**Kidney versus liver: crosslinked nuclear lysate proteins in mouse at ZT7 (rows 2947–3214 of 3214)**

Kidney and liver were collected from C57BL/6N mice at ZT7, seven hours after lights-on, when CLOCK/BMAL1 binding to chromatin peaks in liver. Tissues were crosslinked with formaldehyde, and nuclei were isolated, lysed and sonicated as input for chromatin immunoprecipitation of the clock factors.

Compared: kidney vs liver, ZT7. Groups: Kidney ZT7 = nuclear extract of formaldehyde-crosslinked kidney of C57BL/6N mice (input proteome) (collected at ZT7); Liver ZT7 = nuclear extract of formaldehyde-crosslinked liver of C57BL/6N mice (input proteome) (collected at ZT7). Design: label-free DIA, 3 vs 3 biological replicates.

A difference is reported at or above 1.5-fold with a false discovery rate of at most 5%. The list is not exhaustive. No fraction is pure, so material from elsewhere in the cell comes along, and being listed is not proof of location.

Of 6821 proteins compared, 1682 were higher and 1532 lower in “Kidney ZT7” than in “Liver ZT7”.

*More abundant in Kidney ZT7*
gene	accession	protein name	factor	q
Gatb	Q99JT1	Glutamyl-tRNA(Gln) amidotransferase subunit B, mitochondrial	1.7×	0.01
Gpc4	P51655	Glypican-4	1.7×	0.004
Myg1	Q9JK81	MYG1 exonuclease	1.7×	0.003
Snx2	Q9CWK8	Sorting nexin-2	1.7×	0.02
Mrpl32	Q9DCI9	Large ribosomal subunit protein bL32m	1.7×	0.008
Glrx2	Q923X4	Glutaredoxin-2, mitochondrial	1.7×	0.01
Pdcl3	Q8BVF2	Phosducin-like protein 3	1.7×	0.006
Nagk	Q9QZ08	N-acetyl-D-glucosamine kinase	1.7×	0.004
Drap1	Q9D6N5	Dr1-associated corepressor	1.7×	0.03
Sdf2	Q9DCT5	Stromal cell-derived factor 2	1.7×	0.03
Vamp4	O70480	Vesicle-associated membrane protein 4	1.7×	0.02
Nudt5	Q9JKX6	ADP-sugar pyrophosphatase	1.7×	0.009
Bag6	Q9Z1R2	Large proline-rich protein BAG6	1.7×	0.05
Nme2	Q01768	Nucleoside diphosphate kinase B	1.7×	0.004
Polr2m	Q6P6I6	DNA-directed RNA polymerase II subunit GRINL1A	1.7×	0.02
Sox6	P40645	Transcription factor SOX-6	1.7×	0.02
Rab11fip1	Q9D620	Rab11 family-interacting protein 1	1.7×	0.04
Crip1	P63254	Cysteine-rich protein 1	1.7×	0.005
Ing5	Q9D8Y8	Inhibitor of growth protein 5	1.7×	0.04
Actr1a	P61164	Alpha-centractin	1.7×	0.02
Tbc1d4	Q8BYJ6	TBC1 domain family member 4	1.7×	0.02
Trip10	Q8CJ53	Cdc42-interacting protein 4	1.7×	0.005
Actb	P60710	Actin, cytoplasmic 1	1.7×	0.01
Clip1	Q922J3	CAP-Gly domain-containing linker protein 1	1.7×	0.005
Mrpl38	Q8K2M0	Large ribosomal subunit protein mL38	1.7×	0.03
Txndc12	Q9CQU0	Thioredoxin domain-containing protein 12	1.7×	0.01
Mrpl54	Q9CPW3	Large ribosomal subunit protein mL54	1.7×	0.009
Dcun1d1	Q9QZ73	DCN1-like protein 1	1.7×	0.04
Pin1	Q9QUR7	Peptidyl-prolyl cis-trans isomerase NIMA-interacting 1	1.7×	0.01
Cdc42ep1	Q91W92	Cdc42 effector protein 1	1.7×	0.02
Mif	P34884	Macrophage migration inhibitory factor	1.7×	0.005
Tor3a	Q9ER38	Torsin-3A	1.7×	0.04
Pdcd5	P56812	Programmed cell death protein 5	1.7×	0.01
Eipr1	Q8K0G5	EARP and GARP complex-interacting protein 1	1.6×	0.008
Zcchc8	Q9CYA6	Zinc finger CCHC domain-containing protein 8	1.6×	0.01
Rbm12	Q8R4X3	RNA-binding protein 12	1.6×	0.01
Txnl1	Q8CDN6	Thioredoxin-like protein 1	1.6×	0.02
Mrpl43	Q99N89	Large ribosomal subunit protein mL43	1.6×	0.007
Dlgap4	B1AZP2	Disks large-associated protein 4	1.6×	0.04
Picalm	Q7M6Y3	Phosphatidylinositol-binding clathrin assembly protein	1.6×	0.02
Arvcf	P98203	Splicing regulator ARVCF	1.6×	0.006
Cep170b	Q80U49	Centrosomal protein of 170 kDa protein B	1.6×	0.006
Tmlhe	Q91ZE0	Trimethyllysine dioxygenase, mitochondrial	1.6×	0.02
Mtx1	P47802	Metaxin-1	1.6×	0.005
Hsf1	P38532	Heat shock factor protein 1	1.6×	0.05
Skp1	Q9WTX5	S-phase kinase-associated protein 1	1.6×	0.03
Thumpd1	Q99J36	THUMP domain-containing protein 1	1.6×	0.01
Tufm	Q8BFR5	Elongation factor Tu, mitochondrial	1.6×	0.03
Rgl3	Q3UYI5	Ral guanine nucleotide dissociation stimulator-like 3	1.6×	0.04
Wdr55	Q9CX97	WD repeat-containing protein 55	1.6×	0.02
Aip	O08915	AH receptor-interacting protein	1.6×	0.05
Mrps23	Q8VE22	Small ribosomal subunit protein mS23	1.6×	0.008
Vim	P20152	Vimentin	1.6×	0.008
Arrb1	Q8BWG8	Beta-arrestin-1	1.6×	0.03
Maz	P56671	Myc-associated zinc finger protein	1.6×	0.02
Rprd1a	Q8VDS4	Regulation of nuclear pre-mRNA domain-containing protein 1A	1.6×	0.02
Mrpl17	Q9D8P4	Large ribosomal subunit protein bL17m	1.6×	0.02
Tsnax	Q9QZE7	Translin-associated protein X	1.6×	0.02
Fmod	P50608	Fibromodulin	1.6×	0.05
Braf	P28028	Serine/threonine-protein kinase B-raf	1.6×	0.03
Coq5	Q9CXI0	2-methoxy-6-polyprenyl-1,4-benzoquinol methylase, mitochondrial	1.6×	0.03
Cs	Q9CZU6	Citrate synthase, mitochondrial	1.6×	0.04
Uqcc2	Q9CQY6	Ubiquinol-cytochrome c reductase complex assembly factor 2	1.6×	0.01
Kank3	Q9Z1P7	KN motif and ankyrin repeat domain-containing protein 3	1.6×	0.02
Etv6	P97360	Transcription factor ETV6	1.6×	0.02
Cr1l	Q64735	Complement component receptor 1-like protein	1.6×	0.02
Snta1	Q61234	Alpha-1-syntrophin	1.6×	0.03
Mrps22	Q9CXW2	Small ribosomal subunit protein mS22	1.6×	0.006
Cetn2	Q9R1K9	Centrin-2	1.6×	0.04
Sike1	Q9CPR7	Suppressor of IKBKE 1	1.6×	0.03
Ppp3ca	P63328	Protein phosphatase 3 catalytic subunit alpha	1.6×	0.04
Lmnb1	P14733	Lamin-B1	1.6×	0.006
Akap10	O88845	A-kinase anchor protein 10, mitochondrial	1.6×	0.05
Grb2	Q60631	Growth factor receptor-bound protein 2	1.6×	0.01
Pxdn	Q3UQ28	Peroxidasin homolog	1.6×	0.04
Q80X32	Q80X32	UPF0461 protein C5orf24 homolog	1.6×	0.01
Calm3	P0DP28	Calmodulin-3	1.6×	0.01
Rfk	Q8CFV9	Riboflavin kinase	1.6×	0.008
Hint1	P70349	Adenosine 5'-monophosphoramidase HINT1	1.6×	0.01
Otub1	Q7TQI3	Ubiquitin thioesterase OTUB1	1.6×	0.02
Myef2	Q8C854	Myelin expression factor 2	1.6×	0.006
Rwdd4	Q9CPR1	RWD domain-containing protein 4	1.6×	0.02
Cfl1	P18760	Cofilin-1	1.6×	0.006
Slirp	Q9D8T7	SRA stem-loop-interacting RNA-binding protein, mitochondrial	1.6×	0.05
Sp100	O35892	Nuclear autoantigen Sp-100	1.6×	0.02
Tom1	O88746	Target of Myb1 membrane trafficking protein	1.6×	0.01
Acsf3	Q3URE1	Malonate--CoA ligase ACSF3, mitochondrial	1.6×	0.009
Washc3	Q9CR27	WASH complex subunit 3	1.6×	0.02
Septin11	Q8C1B7	Septin-11	1.6×	0.008
Cfd	P03953	Complement factor D	1.6×	0.02
Nedd4l	Q8CFI0	E3 ubiquitin-protein ligase NEDD4-like	1.6×	0.01
Ywhah	P68510	14-3-3 protein eta	1.6×	0.03
Nubpl	Q9CWD8	Iron-sulfur cluster transfer protein NUBPL	1.6×	0.005
Fbln1	Q08879	Fibulin-1	1.6×	0.009
Mrps31	Q61733	Small ribosomal subunit protein mS31	1.6×	0.01
Cd99l2	Q8BIF0	CD99 antigen-like protein 2	1.6×	0.03
Eps8l2	Q99K30	Epidermal growth factor receptor kinase substrate 8-like protein 2	1.6×	0.007
Camsap3	Q80VC9	Calmodulin-regulated spectrin-associated protein 3	1.6×	0.02
Msn	P26041	Moesin	1.6×	0.009
Slk	O54988	STE20-like serine/threonine-protein kinase	1.6×	0.01
Hexim1	Q8R409	Protein HEXIM1	1.6×	0.01
Aldob	Q91Y97	Fructose-bisphosphate aldolase B	1.6×	0.01
Hook3	Q8BUK6	Protein Hook homolog 3	1.6×	0.02
Ikbip	Q9DBZ1	Inhibitor of nuclear factor kappa-B kinase-interacting protein	1.6×	0.02
Cttnbp2nl	Q99LJ0	CTTNBP2 N-terminal-like protein	1.6×	0.02
Anks1a	P59672	Ankyrin repeat and SAM domain-containing protein 1A	1.6×	0.02
Reps2	Q80XA6	RalBP1-associated Eps domain-containing protein 2	1.6×	0.02
Naga	Q9QWR8	Alpha-N-acetylgalactosaminidase	1.6×	0.008
Pcnp	Q6P8I4	PEST proteolytic signal-containing nuclear protein	1.6×	0.03
Stx8	O88983	Syntaxin-8	1.6×	0.01
Txnrd1	Q9JMH6	Thioredoxin reductase 1, cytoplasmic	1.6×	0.03
Snx21	Q3UR97	Sorting nexin-21	1.6×	0.02
Prrc2b	Q7TPM1	Protein PRRC2B	1.6×	0.02
Cetn3	O35648	Centrin-3	1.6×	0.02
Psme3ip1	Q91WE2	PSME3-interacting protein	1.6×	0.01
Ptges3	Q9R0Q7	Prostaglandin E synthase 3	1.6×	0.007
Bphl	Q8R164	Serine hydrolase BPHL	1.6×	0.007
Tollip	Q9QZ06	Toll-interacting protein	1.6×	0.03
Ptk2	P34152	Focal adhesion kinase 1	1.6×	0.02
Gripap1	Q8VD04	GRIP1-associated protein 1	1.6×	0.02
Zgpat	Q8VDM1	Zinc finger CCCH-type with G patch domain-containing protein	1.6×	0.02
Med4	Q9CQA5	Mediator of RNA polymerase II transcription subunit 4	1.6×	0.04
Dapk3	O54784	Death-associated protein kinase 3	1.6×	0.03
Napg	Q9CWZ7	Gamma-soluble NSF attachment protein	1.6×	0.01
Swap70	Q6A028	Switch-associated protein 70	1.6×	0.01
Ahsg	P29699	Alpha-2-HS-glycoprotein	1.6×	0.03
Exoc7	O35250	Exocyst complex component 7	1.6×	0.01
Phldb2	Q8K1N2	Pleckstrin homology-like domain family B member 2	1.6×	0.009
Pnp	P23492	Purine nucleoside phosphorylase	1.6×	0.05
Mrps16	Q9CPX7	Small ribosomal subunit protein bS16m	1.6×	0.02
Mff	Q6PCP5	Mitochondrial fission factor	1.6×	0.02
Stam	P70297	Signal transducing adapter molecule 1	1.6×	0.01
Tnxb	A0A5F8MPH8	Tenascin XB	1.6×	0.03
Ckb	Q04447	Creatine kinase B-type	1.5×	0.01
Rpe	Q8VEE0	Ribulose-phosphate 3-epimerase	1.5×	0.04
Ranbp3	Q9CT10	Ran-binding protein 3	1.5×	0.03
Hdgf	P51859	Hepatoma-derived growth factor	1.5×	0.02
Mrps28	Q9CY16	Small ribosomal subunit protein bS1m	1.5×	0.01
Bsdc1	Q80Y55	BSD domain-containing protein 1	1.5×	0.01
Strn4	P58404	Striatin-4	1.5×	0.02
Q8C3W1	Q8C3W1	Uncharacterized protein C1orf198 homolog	1.5×	0.05
Dstn	Q9R0P5	Destrin	1.5×	0.03
Sh3glb2	Q8R3V5	Endophilin-B2	1.5×	0.04
Myorg	Q69ZQ1	Myogenesis-regulating glycosidase	1.5×	0.04
Mrpl11	Q9CQF0	Large ribosomal subunit protein uL11m	1.5×	0.02
Ppp3r1	Q63810	Calcineurin subunit B type 1	1.5×	0.02
Dlg1	Q811D0	Disks large homolog 1	1.5×	0.01
Trim2	Q9ESN6	Tripartite motif-containing protein 2	1.5×	0.02
Mrpl1	Q99N96	Large ribosomal subunit protein uL1m	1.5×	0.03
Ubqln4	Q99NB8	Ubiquilin-4	1.5×	0.03
Stxbp1	O08599	Syntaxin-binding protein 1	1.5×	0.02
Palld	Q9ET54	Palladin	1.5×	0.01
Zkscan1	Q8BGS3	Zinc finger protein with KRAB and SCAN domains 1	1.5×	0.03
Mapk1	P63085	Mitogen-activated protein kinase 1	1.5×	0.03
Hypk	Q9CR41	Huntingtin-interacting protein K	1.5×	0.02
Relch	Q148V7	RAB11-binding protein RELCH	1.5×	0.03
Rras	P10833	Ras-related protein R-Ras	1.5×	0.02
Arhgef18	Q6P9R4	Rho guanine nucleotide exchange factor 18	1.5×	0.03
Hnrnpdl	Q9Z130	Heterogeneous nuclear ribonucleoprotein D-like	1.5×	0.02
Hyal2	O35632	Hyaluronidase-2	1.5×	0.03
Mrpl27	Q99N92	Large ribosomal subunit protein bL27m	1.5×	0.02
Cpq	Q9WVJ3	Carboxypeptidase Q	1.5×	0.03
Pde4dip	Q80YT7	Myomegalin	1.5×	0.03
Dpy30	Q99LT0	Protein dpy-30 homolog	1.5×	0.03
Wdr13	Q91V09	WD repeat-containing protein 13	1.5×	0.02
Dus3l	Q91XI1	tRNA-dihydrouridine(47) synthase [NAD(P)(+)]-like	1.5×	0.01
Numa1	E9Q7G0	Nuclear mitotic apparatus protein 1	1.5×	0.009
Fez2	Q6TYB5	Fasciculation and elongation protein zeta-2	1.5×	0.03
TCAIM	Q66JZ4	T-cell activation inhibitor, mitochondrial	1.5×	0.04

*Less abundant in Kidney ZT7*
symbol	accession	description	factor	q
Dnajb11	Q99KV1	DnaJ homolog subfamily B member 11	1.6×	0.02
Ppid	Q9CR16	Peptidyl-prolyl cis-trans isomerase D	1.6×	0.01
Mia2	Q91ZV0	Melanoma inhibitory activity protein 2	1.6×	0.007
Snrnp40	Q6PE01	U5 small nuclear ribonucleoprotein 40 kDa protein	1.6×	0.03
Lgals3bp	Q07797	Galectin-3-binding protein	1.6×	0.03
Pelp1	Q9DBD5	Proline-, glutamic acid- and leucine-rich protein 1	1.6×	0.03
Naa15	Q80UM3	N-alpha-acetyltransferase 15, NatA auxiliary subunit	1.6×	0.02
Brox	Q8K2Q7	BRO1 domain-containing protein BROX	1.6×	0.02
Thoc1	Q8R3N6	THO complex subunit 1	1.6×	0.009
Qars1	Q8BML9	Glutamine--tRNA ligase	1.6×	0.01
Ctu2	Q3U308	Cytoplasmic tRNA 2-thiolation protein 2	1.6×	0.03
Pard3	Q99NH2	Partitioning defective 3 homolog	1.6×	0.01
Ubr4	A2AN08	E3 ubiquitin-protein ligase UBR4	1.6×	0.01
Zfand2b	Q91X58	AN1-type zinc finger protein 2B	1.6×	0.04
Gtf2h3	Q8VD76	General transcription factor IIH subunit 3	1.6×	0.01
Hnf4a	P49698	Hepatocyte nuclear factor 4-alpha	1.6×	0.01
Kyat3	Q71RI9	Kynurenine--oxoglutarate transaminase 3	1.6×	0.02
Erc1	Q99MI1	ELKS/Rab6-interacting/CAST family member 1	1.6×	0.02
Magi1	Q6RHR9	Membrane-associated guanylate kinase, WW and PDZ domain-containing protein 1	1.6×	0.02
Hpn	O35453	Serine protease hepsin	1.6×	0.03
Gtf3c4	Q8BMQ2	General transcription factor 3C polypeptide 4	1.6×	0.04
Etf1	Q8BWY3	Eukaryotic peptide chain release factor subunit 1	1.6×	0.008
Farsb	Q9WUA2	Phenylalanine--tRNA ligase beta subunit	1.6×	0.008
Hspa5	P20029	Endoplasmic reticulum chaperone BiP	1.6×	0.02
Mthfd1	Q922D8	C-1-tetrahydrofolate synthase, cytoplasmic	1.6×	0.009
Atp7b	Q64446	Copper-transporting ATPase 2	1.6×	0.02
Fchsd2	Q3USJ8	F-BAR and double SH3 domains protein 2	1.6×	0.04
Dnmt1	P13864	DNA (cytosine-5)-methyltransferase 1	1.6×	0.02
Trim6	Q8BGE7	Tripartite motif-containing protein 6	1.6×	0.03
Cdc73	Q8JZM7	Parafibromin	1.6×	0.02
Cope	O89079	Coatomer subunit epsilon	1.6×	0.04
Chd2	E9PZM4	Chromodomain-helicase-DNA-binding protein 2	1.6×	0.03
Aldh16a1	Q571I9	Aldehyde dehydrogenase family 16 member A1	1.6×	0.01
Mcm4	P49717	DNA replication licensing factor MCM4	1.6×	0.04
Mettl7a1	Q8C6B0	Methyltransferase like 7A1	1.6×	0.03
Pde2a	Q922S4	cGMP-dependent 3',5'-cyclic phosphodiesterase	1.6×	0.02
Kpna3	O35344	Importin subunit alpha-4	1.6×	0.008
Pin4	Q9CWW6	Peptidyl-prolyl cis-trans isomerase NIMA-interacting 4	1.6×	0.02
Rps6kb1	Q8BSK8	Ribosomal protein S6 kinase beta-1	1.6×	0.009
Psmd6	Q99JI4	26S proteasome non-ATPase regulatory subunit 6	1.6×	0.03
Psmb2	Q9R1P3	Proteasome subunit beta type-2	1.6×	0.03
Spty2d1	Q68FG3	Protein SPT2 homolog	1.6×	0.03
Polr2b	Q8CFI7	DNA-directed RNA polymerase II subunit RPB2	1.6×	0.03
Mtmr1	Q9Z2C4	Phosphatidylinositol-3-phosphate phosphatase MTMR1	1.6×	0.05
Pdia4	P08003	Protein disulfide-isomerase A4	1.6×	0.01
Prkaa2	Q8BRK8	5'-AMP-activated protein kinase catalytic subunit alpha-2	1.6×	0.04
Ripk1	Q60855	Receptor-interacting serine/threonine-protein kinase 1	1.6×	0.007
Acp1	Q9D358	Low molecular weight phosphotyrosine protein phosphatase	1.6×	0.03
Cwf19l2	Q8BG79	CWF19-like protein 2	1.6×	0.04
Scfd2	Q8BTY8	Sec1 family domain-containing protein 2	1.6×	0.02
Cul2	Q9D4H8	Cullin-2	1.6×	0.04
Xiap	Q60989	E3 ubiquitin-protein ligase XIAP	1.6×	0.04
Dcaf5	Q80T85	DDB1- and CUL4-associated factor 5	1.6×	0.02
Cct2	P80314	T-complex protein 1 subunit beta	1.6×	0.01
Map4k5	Q8BPM2	Mitogen-activated protein kinase kinase kinase kinase 5	1.6×	0.03
Top2b	Q64511	DNA topoisomerase 2-beta	1.6×	0.03
Atic	Q9CWJ9	Bifunctional purine biosynthesis protein ATIC	1.6×	0.01
Carm1	Q9WVG6	Histone-arginine methyltransferase CARM1	1.6×	0.04
Chid1	Q922Q9	Chitinase domain-containing protein 1	1.6×	0.01
Pcyt1a	P49586	Choline-phosphate cytidylyltransferase A	1.5×	0.02
Bms1	Q6PGF5	BMS1 homolog, ribosome assembly protein (Yeast)	1.5×	0.02
Ddx42	Q810A7	ATP-dependent RNA helicase DDX42	1.5×	0.02
Bzw1	Q9CQC6	eIF5-mimic protein 2	1.5×	0.03
Prdx6	O08709	Peroxiredoxin-6	1.5×	0.01
Exosc5	Q9CRA8	Exosome complex component RRP46	1.5×	0.03
Papss2	O88428	Bifunctional 3'-phosphoadenosine 5'-phosphosulfate synthase 2	1.5×	0.01
Sf3b1	Q99NB9	Splicing factor 3B subunit 1	1.5×	0.04
Smyd5	Q3TYX3	Protein-lysine N-trimethyltransferase SMYD5	1.5×	0.02
Lurap1l	Q8K2P1	Leucine rich adaptor protein 1-like	1.5×	0.03
Pik3r4	Q8VD65	Phosphoinositide 3-kinase regulatory subunit 4	1.5×	0.04
Arl14ep	Q8BIX3	ARL14 effector protein	1.5×	0.04
Pds5a	Q6A026	Sister chromatid cohesion protein PDS5 homolog A	1.5×	0.01
Pdcd2	P46718	Programmed cell death protein 2	1.5×	0.04
Arhgap12	Q8C0D4	Rho GTPase-activating protein 12	1.5×	0.04
Evi5	P97366	Ecotropic viral integration site 5 protein	1.5×	0.02
Fkbp8	O35465	Peptidyl-prolyl cis-trans isomerase FKBP8	1.5×	0.02
Baiap2	Q8BKX1	BAR/IMD domain-containing adapter protein 2	1.5×	0.05
Rac2	Q05144	Ras-related C3 botulinum toxin substrate 2	1.5×	0.01
Ufd1	P70362	Ubiquitin recognition factor in ER-associated degradation protein 1	1.5×	0.02
Dhrs3	O88876	Short-chain dehydrogenase/reductase 3	1.5×	0.02
Klhl22	Q99JN2	Kelch-like protein 22	1.5×	0.05
Sfxn2	Q925N2	Sideroflexin-2	1.5×	0.04
Ube2j1	Q9JJZ4	Ubiquitin-conjugating enzyme E2 J1	1.5×	0.03
Eif3i	Q9QZD9	Eukaryotic translation initiation factor 3 subunit I	1.5×	0.02
Ddx19a	Q61655	ATP-dependent RNA helicase DDX19A	1.5×	0.02
Stambp	Q9CQ26	STAM-binding protein	1.5×	0.02
Dnaja2	Q9QYJ0	DnaJ homolog subfamily A member 2	1.5×	0.02
Rcc2	Q8BK67	Protein RCC2	1.5×	0.04
Nars2	Q8BGV0	Asparaginyl-tRNA synthetase	1.5×	0.03
Ttc38	A3KMP2	Tetratricopeptide repeat protein 38	1.5×	0.02
Nfkb2	Q9WTK5	Nuclear factor NF-kappa-B p100 subunit	1.5×	0.03
Snap47	Q8R570	Synaptosomal-associated protein 47	1.5×	0.02
Timm21	Q8CCM6	Mitochondrial import inner membrane translocase subunit Tim21	1.5×	0.02
Arl6ip5	Q8R5J9	PRA1 family protein 3	1.5×	0.03
Jmjd1c	Q69ZK6	Probable JmjC domain-containing histone demethylation protein 2C	1.5×	0.04
Cse1l	Q9ERK4	Exportin-2	1.5×	0.02
Nob1	Q8BW10	RNA-binding protein NOB1	1.5×	0.04
Ecd	Q9CS74	Protein ecdysoneless homolog	1.5×	0.04
Cct7	P80313	T-complex protein 1 subunit eta	1.5×	0.02